**Mus musculus Letmd1, LETM1 domain-containing protein 1 [Q924L1]**

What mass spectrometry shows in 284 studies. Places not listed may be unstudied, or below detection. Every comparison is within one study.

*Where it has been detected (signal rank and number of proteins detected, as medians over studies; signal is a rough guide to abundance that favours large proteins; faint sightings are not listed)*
adipose tissue — rank 270 of 6500 (1 study)
brown adipose tissue — rank 220 of 3800 (12 studies, middle half 180 to 300)
cerebellum — rank 1500 of 6600 (3 studies, 420 to 1500)
kidney tubules — rank 1600 of 6100 (2 studies, 1300 to 1800)
splenic red pulp macrophages — rank 1700 of 6400 (1 study)
subcutaneous adipose tissue — rank 2100 of 8700 (1 study)
aorta — rank 1500 of 4200 (2 studies, 1100 to 1800)
hippocampal neurons — rank 2000 of 7300 (2 studies, 1800 to 2200)
dentate gyrus — rank 1800 of 4700 (1 study)
liver-recruited macrophages — rank 1800 of 4600 (1 study)
thoracic aorta — rank 1700 of 4400 (2 studies, 540 to 2900)
blood myeloid cells — rank 2000 of 6000 (1 study)
dorsal root ganglion — rank 2300 of 7900 (3 studies, 1400 to 2600)
Neuro-2a cells — rank 1900 of 5200 (4 studies, 950 to 2400)
sperm — rank 1600 of 3800 (2 studies, 1500 to 1800)
primary neurons — rank 2600 of 9200 (1 study)
NSC-34 cells — rank 2200 of 6300 (1 study)
mixed forebrain culture — rank 1600 of 3300 (1 study)
hepatocytes — rank 2400 of 7100 (2 studies, 1700 to 3000)
microglia — rank 2400 of 6700 (6 studies, 1500 to 5900)
naive CD8+ T cells — rank 1900 of 4300 (1 study)
peritoneal macrophages — rank 2500 of 6800 (1 study)
gonadal white adipocytes — rank 2700 of 7600 (1 study)
C2C12 myotubes — rank 2300 of 5300 (2 studies, 2100 to 2400)
kidney — rank 2200 of 5200 (24 studies, middle half 1800 to 3200)
cortical neurons — rank 2300 of 5400 (2 studies, 2000 to 2600)
hematopoietic progenitor cells — rank 2600 of 6600 (1 study)
C2C12 cells — rank 2800 of 7200 (1 study)
cortex — rank 2400 of 5400 (2 studies, 1900 to 2900)
colon — rank 3200 of 9400 (2 studies, 2000 to 4500)
hippocampus — rank 2400 of 5400 (22 studies, middle half 2000 to 3000)
subcutaneous white adipose tissue — rank 2600 of 6100 (3 studies, 2500 to 4200)
spinal cord macrophages — rank 3100 of 8400 (1 study)
gonadal adipose tissue — rank 2700 of 6400 (1 study)
epididymal white adipose tissue — rank 2700 of 6200 (3 studies, 1900 to 3800)
Hoxb8-derived macrophages — rank 2400 of 5100 (2 studies, 2100 to 2800)
intestine — rank 2300 of 4500 (1 study)
striatum — rank 2700 of 6100 (6 studies, 1400 to 3900)
kidney glomerulus — rank 3300 of 8800 (1 study)
glomeruli — rank 3500 of 9700 (1 study)
natural killer cells — rank 2400 of 4600 (1 study)
cultured microglia — rank 3000 of 7000 (1 study)
hypothalamus — rank 3000 of 7100 (2 studies, 1200 to 4800)
hepatoma cells — rank 3300 of 8600 (1 study)
cerebral cortex — rank 2400 of 4500 (9 studies, middle half 2400 to 3300)
forebrain excitatory neurons — rank 2500 of 4700 (1 study)
bone marrow inflammatory monocytes — rank 3000 of 6700 (1 study)
prefrontal cortex — rank 3000 of 6300 (2 studies, 2900 to 3000)
astrocytes — rank 3100 of 6800 (2 studies, 3000 to 3200)
podocytes — rank 2200 of 3500 (1 study)
IMG microglial cells — rank 3400 of 7700 (2 studies, 2600 to 4200)
liver — rank 2900 of 5700 (46 studies, middle half 2200 to 3300)
thymus — rank 3400 of 7900 (2 studies, 1800 to 5000)
spinal cord — rank 2800 of 5300 (2 studies, 2200 to 3300)
brain — rank 3000 of 6000 (22 studies, middle half 2700 to 4000)
brainstem — rank 2700 of 5000 (2 studies, 2300 to 3200)
preosteoclasts — rank 2900 of 5600 (1 study)
brain endothelial cells — rank 2700 of 4900 (2 studies, 2700 to 2800)
heart — rank 2800 of 4900 (7 studies, 2400 to 3800)
pancreatic islets — rank 3700 of 8500 (2 studies, 2700 to 4700)
ovary — rank 3400 of 6900 (2 studies, 3300 to 3400)
spleen — rank 3600 of 7600 (4 studies, 1200 to 4100)
cardiomyocytes — rank 3100 of 5800 (2 studies, 2600 to 3700)
Th2 cells — rank 3500 of 7100 (1 study)
immortalized bone marrow-derived macrophages — rank 3200 of 5600 (2 studies, 2900 to 3500)
B cells — rank 3300 of 6000 (3 studies, 2200 to 4400)
small intestine — rank 3600 of 6900 (1 study)
peritoneal mast cells — rank 3000 of 4700 (1 study)
marginal zone B cells — rank 3100 of 4900 (1 study)
splenic marginal zone B cells — rank 3100 of 4900 (1 study)
retina — rank 3800 of 7300 (3 studies, 3200 to 5400)
glomerulus — rank 3200 of 5100 (2 studies, 2200 to 4100)
thalamus — rank 4200 of 8800 (1 study)
CD4+ T cells — rank 3800 of 7200 (4 studies, 1300 to 5100)
BV-2 cells — rank 3600 of 6200 (3 studies, 1600 to 3800)
forebrain — rank 3900 of 7600 (1 study)
BMA3.1A7 cells — rank 3400 of 5500 (1 study)
sciatic nerve — rank 3800 of 7000 (3 studies, 3700 to 4300)
large intestine — rank 3900 of 7300 (1 study)
Ba/F3 cells — rank 3400 of 5300 (2 studies, 3300 to 3400)
T cells — rank 3300 of 5100 (2 studies, 2400 to 4200)
bone marrow-derived macrophages — rank 3700 of 6300 (5 studies, 2700 to 4000)
activated B cells — rank 4100 of 7800 (2 studies, 4000 to 4300)
spinal cord stem cell cultures — rank 3400 of 4900 (1 study)
immortalized macrophages — rank 3400 of 4900 (1 study)
embryonic fibroblasts — rank 4400 of 8200 (5 studies, 3600 to 5200)
testis — rank 4300 of 7800 (2 studies, 3800 to 4800)
spleen B cells — rank 3800 of 5900 (2 studies, 3600 to 3900)
N9 microglia — rank 3900 of 6300 (1 study)
lung — rank 4300 of 7400 (6 studies, 2800 to 6000)
lung fibroblasts — rank 4200 of 7100 (1 study)
stomach — rank 4300 of 7700 (3 studies, 2600 to 5800)
MIN6 cells — rank 4600 of 8300 (1 study)
CD8+ T cells — rank 4300 of 6900 (5 studies, 2200 to 4500)
J774A.1 cells — rank 4000 of 5900 (1 study)
B16-F10 cells — rank 4600 of 7400 (1 study)
cardiac outflow tract — rank 4400 of 6200 (1 study)
cortical astrocytes — rank 4500 of 6500 (1 study)
hippocampal graft (Homo sapiens with Mus musculus) — rank 4900 of 7600 (1 study)
round spermatids — rank 4700 of 7000 (1 study)
spermatocytes — rank 4700 of 7000 (1 study)
lymph node T cells — rank 4800 of 7000 (1 study)
blood progenitor cells — rank 5200 of 8300 (1 study)
colon epithelial cells — rank 4800 of 6800 (3 studies, 2800 to 5300)
fibroblasts — rank 5200 of 7900 (1 study)
pancreas — rank 5200 of 7900 (1 study)

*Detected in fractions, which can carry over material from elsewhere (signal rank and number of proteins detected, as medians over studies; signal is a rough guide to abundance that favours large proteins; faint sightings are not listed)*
brown adipose tissue, mitochondria — rank 100 of 1100 (7 studies, 75 to 260)
brown adipocytes, mitochondria — rank 390 of 3200 (1 study)
heart, mitochondria — rank 830 of 3000 (1 study)
hippocampus, synaptosomes — rank 1300 of 5300 (2 studies, 710 to 2000)
C2C12 cells, nucleus — rank 1600 of 5800 (1 study)
bone marrow, membranes — rank 2300 of 8900 (1 study)
cerebral cortex, synaptosomes — rank 2300 of 8100 (1 study)

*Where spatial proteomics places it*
mitochondrion — liver

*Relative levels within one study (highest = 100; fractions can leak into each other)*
brown adipose tissue mitochondria 100, kidney mitochondria 5, liver mitochondria 4, heart mitochondria 1
podocytes 100, mesangial cells 23, glomerular endothelial cells 8
kidney 100, liver 70, brain 49
kidney 100, lung 11, thymus 9
microglia 100, cultured microglia 61, BV-2 cells 46
brain 100, subcutaneous white adipose tissue 78, gonadal adipose tissue 74, liver 66, down to bone marrow 36
dorsal root ganglion 100, dorsal spinal cord 37, sciatic nerve 17, paw skin 9
fractions of 4T1 cells: motile vesicles 100, blebbisomes 93, 2800 g pellet 31, large extracellular vesicles 15

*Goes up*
brain of C57BL/6J mice | 4 weeks vs 1 week of age | 1.6-fold (n=9)
crude mitochondrial fraction from brown adipose tissue of adult mice | cold (6 °C) for 7 days vs thermoneutrality (30 °C) | 2.1-fold (n=3)
brown adipose tissue of adult mice | germline Ucp1 knockout vs wild type | 1.3-fold (n=8)
brown adipose tissue of mice | 12 weeks high-fat diet vs chow diet, in wild type | 2-fold (n=4)
C2C12 mouse myoblast cells | Zbed6 knockout vs wild type | 1.8-fold
primary CD4+ T cells from mice transduced with an empty vector | CD3/CD28 activation for 24 h vs non-stimulated, empty vector | 1.6-fold (n=4)
primary CD4+ T cells from mice transduced with an empty vector | CD3/CD28 activation for 48 h vs non-stimulated, empty vector | 2.1-fold (n=4)
mouse embryonic fibroblasts and early iPSC colonies during reprogramming with Yamanaka factors | CYLD-deficient vs wild-type, day 3 of reprogramming | 1.7-fold (n=3)
Percoll-purified mitochondria from hearts of mice | Polrmt knockout vs control | 1.9-fold (n=9)
Percoll-purified mitochondria from hearts of mice | Mterf4 knockout vs control | quantified only in Mterf4 KO (n=4)
kidney of C57BL/6J mice | 4 weeks vs 1 week of age | 2.5-fold (n=10)
liver of male C57BL/6 mice | NPLC0393 vs no NPLC0393, both with CCl4 | 1.4-fold (n=3)
liver tissue of adult male C57BL/6N mice on a high-fat diet | IMT vs vehicle, both on a high-fat diet | 2.2-fold (n=3)
ultrapure mitochondria isolated from liver of adult male C57BL/6N mice on a chow diet | IMT vs vehicle, both on a chow diet | 1.9-fold (n=3)
ultrapure mitochondria isolated from liver of adult male C57BL/6N mice on a high-fat diet | IMT vs vehicle, both on a high-fat diet | 2.3-fold (n=3)
liver of mice | liver-specific Lonp1 knockout vs wild type | 2.4-fold (n=3)
allograft tumors of mouse melanoma cells grown in C57BL/6 mice | Ndufs4 knockout vs non-targeting control | 1.6-fold (n=4)
pancreas of mice | cerulein-induced acute pancreatitis vs sham | 1.6-fold (n=6)
subcutaneous white adipose tissue of male C57BL/6J mice | cold (5 °C) vs thermoneutral (30 °C), 3 weeks | 14-fold (n=5)

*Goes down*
primary B cells from mouse lymph nodes | activated vs naive | 1.9-fold (n=3)
splenic CD23+ B cells from mice, purified and stimulated in vitro | TLR9 ligand added vs none, in wild-type B cells stimulated with anti-IgM and anti-CD40 | 1.4-fold (n=4)
B cells purified from lymph nodes of adult C57BL/6 mice | anti-IgM (40 h) vs naive | 2-fold (n=3)
B cells purified from lymph nodes of adult C57BL/6 mice | anti-IgM + anti-CD40 (40 h) vs naive | 1.8-fold (n=3)
B cells purified from lymph nodes of adult C57BL/6 mice | anti-IgM + anti-CD40 + IL-4 (40 h) vs naive | 1.6-fold (n=3)
B cells purified from lymph nodes of adult C57BL/6 mice | anti-IgM + IL-4 (40 h) vs naive | 1.7-fold (n=3)
CD8+ T cells from wild-type mice | CD3/CD28 stimulation for 48 h vs not stimulated, Foxk1 knockout | 1.7-fold (n=4)
EpCAM+ colonic epithelial cells sorted from distal colon of C57BL/6 mice | wild-type C. rodentium-attached cells (6 dpi) vs uninfected | 1.7-fold (n=3)
EpCAM+ colonic epithelial cells sorted from distal colon of C57BL/6 mice | CRM12 C. rodentium-attached cells (6 dpi) vs uninfected | 1.6-fold (n=3)
in vitro activated cytotoxic T lymphocytes from mouse, maintained in IL-2 | Usp30 knockout vs wild type, IL-2 maintained | 4-fold (n=4)
in vitro activated cytotoxic T lymphocytes from mouse, maintained in IL-2 | Usp30 knockout vs wild type, both restimulated with anti-CD3 for 4.5 h | 3.3-fold (n=4)
in vitro activated cytotoxic T lymphocytes from mouse, maintained in IL-2 | Usp30 knockout vs wild type, both restimulated with anti-CD3 for 4.5 h plus cycloheximide | 6.2-fold (n=4)
kidney of adult mice | unilateral ureteral obstruction vs sham operation | quantified only in Sham (n=5)
mitochondria isolated from liver of adult C3H/HeJ mice | DEN-induced tumor vs saline-treated liver | 1.5-fold (n=8)
mitochondria isolated from liver of adult C3H/HeJ mice | DEN-induced tumor vs nontumor tissue of DEN-treated mice | 2.2-fold (n=9)
livers of 5-week-old HyD-LIR flox/flox mice | hepatocyte-specific HyD-LIR-Venus expression (Alb-Cre) vs HyD-LIR flox/flox control without Cre | 1.6-fold
liver of mice | CDAHFD vs regular chow | 1.9-fold (n=6)
liver of male C57BL/6 mice | CCl4 vs olive oil control | 1.3-fold (n=3)
liver of C57BL/6J mice | 4 weeks vs 1 week of age | 1.8-fold (n=10)
cytoplasmic fraction of livers from 3-month-old C57BL/6 mice | hepatocyte-specific Atg7 knockout vs control | 2.4-fold
liver of mice | high-fat diet vs normal chow diet | 1.6-fold (n=8)
right ventricle of mice | Pkp2 conditional knockout vs control | 1.4-fold (n=5)

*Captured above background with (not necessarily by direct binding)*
streptavidin pull-downs of mitochondrial proximity-labeled proteins from dissociated kidney cells of healthy C57BL/6 mice | photocatalyst CAT-S labeling vs no-catalyst control | 2.9-fold (n=3)
streptavidin pull-downs from mouse N2a cells stably expressing myc-APEX2-CCNF | APEX2-CCNF biotinylation with biotin-phenol vs without biotin-phenol | 3.1-fold (n=3)
antibody-guided proximity-labeling pull-downs from mouse RAW264.7 macrophage cells | SSBP1 antibody vs PABPC1 antibody | 2.7-fold (n=3)

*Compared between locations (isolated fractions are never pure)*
extracellular vesicles from mouse 4T1 breast cancer cells | MoVes vs small EVs | quantified only in MoVes (n=3)
extracellular vesicles from mouse 4T1 breast cancer cells | MoVes vs large EVs | 5.5-fold higher (n=3)
Mus musculus synaptic membranes | cerebellum vs hippocampus, males | 2.4-fold lower (n=4)
Mus musculus | cerebellum vs frontal cortex | 1.5-fold lower (n=8)
Mus musculus | cTECs vs mTECs | 1.4-fold lower (n=3)
Mus musculus | dorsal spinal cord vs dorsal root ganglia | 2.7-fold lower (n=6)
Mus musculus mitochondria | heart vs brown adipose tissue | 200-fold lower (n=5)
Mus musculus | kidney vs brain | 2-fold higher (n=2)
Mus musculus | kidney vs brain | 1.4-fold higher (n=2)
Mus musculus | liver vs brain | 1.4-fold higher (n=2)
Mus musculus | lung vs kidney | 8.6-fold lower (n=3)
Mus musculus | podocytes vs endothelial cells | 11-fold higher (n=5)

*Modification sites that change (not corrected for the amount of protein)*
S190 phosphorylation (Q924L1): mouse 3T3-L1 adipocytes differentiated in culture | dexamethasone vs untreated, both insulin-stimulated | 1.7-fold higher (n=4)
S192 phosphorylation (Q924L1): mouse 3T3-L1 adipocytes differentiated in culture | TNF vs untreated, both insulin-stimulated | 1.6-fold lower (n=4)
S192 phosphorylation (Q924L1): liver of mice | long-acting glucagon analogue vs vehicle, chow diet | 1.6-fold higher (n=4)
S192 phosphorylation (Q924L1): liver of mice | long-acting glucagon analogue vs vehicle, wild type on high-fat diet | 2.2-fold higher (n=4)